# Cebpz CCAAT/enhancer-binding protein zeta in Rattus norvegicus [D3ZNU1]

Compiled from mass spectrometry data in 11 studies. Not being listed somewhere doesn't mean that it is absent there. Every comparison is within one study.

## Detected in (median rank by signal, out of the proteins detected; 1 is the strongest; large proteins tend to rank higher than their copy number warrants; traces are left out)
  R28 cells | rank 460 of 4200 (1 study)
  heart primordium | rank 940 of 7200 (1 study)
  primitive heart tube | rank 1500 of 7100 (1 study)
  RCS cells | rank 1500 of 3400 (1 study)
  INS-1 cells | rank 1900 of 5000 (1 study)
  oligodendrocyte precursor cells | rank 2100 of 3400 (1 study)
  NR8383 cells | rank 3600 of 6000 (1 study)
  INS-1E cells | rank 5000 of 10000 (1 study)

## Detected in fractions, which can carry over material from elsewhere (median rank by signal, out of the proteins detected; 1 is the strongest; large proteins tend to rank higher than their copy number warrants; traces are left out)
  INS-1E cells, nucleus | rank 940 of 9300 (1 study)
  L6 myoblasts, membranes | rank 1500 of 6200 (1 study)

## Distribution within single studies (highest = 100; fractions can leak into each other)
  fractions of INS-1E cells: nucleus 100, whole 6, membranes 1

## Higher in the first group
  bile acid diet (1% w/w, 10 days) vs control diet — colonic epithelial cells isolated from male Wistar Munich rats — 1.3× (n=5)
  24 h after oleic acid vs before treatment — lung tissue of rats — 1.7× (n=3)
  Tbx18 transduction vs GFP transduction — neonatal rat ventricular myocytes in culture — 1.6× (n=5)

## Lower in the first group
  7-day myotubes vs undifferentiated myoblasts — membrane-enriched fraction of rat L6 myoblast cell line differentiated into myotubes — 1.7× (n=3)

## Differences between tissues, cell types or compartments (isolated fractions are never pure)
  membrane fraction vs total lysate — Rattus norvegicus INS-1E cells — 4.7× lower (n=3)
  nucleus vs total lysate — Rattus norvegicus INS-1E cells — 17× higher (n=3)